Title: Myxococcus xanthus Chromosome-partitioning protein ParB (parB) [Q1CVJ4]

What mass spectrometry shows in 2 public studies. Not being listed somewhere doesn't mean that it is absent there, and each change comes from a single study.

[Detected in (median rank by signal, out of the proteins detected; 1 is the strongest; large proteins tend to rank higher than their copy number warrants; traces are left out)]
* cultured cells: #1900 of 4500 (2 studies, 1300 to 2500)

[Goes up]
* ddiA deletion vs wild type [exponentially growing suspension cultures of Myxococcus xanthus DK1622 in CTT medium]: 1.6x (n=4)
* ddiA deletion vs wild type, both treated with mitomycin C for 5 h [exponentially growing suspension cultures of Myxococcus xanthus DK1622 in CTT medium]: 1.5x (n=4)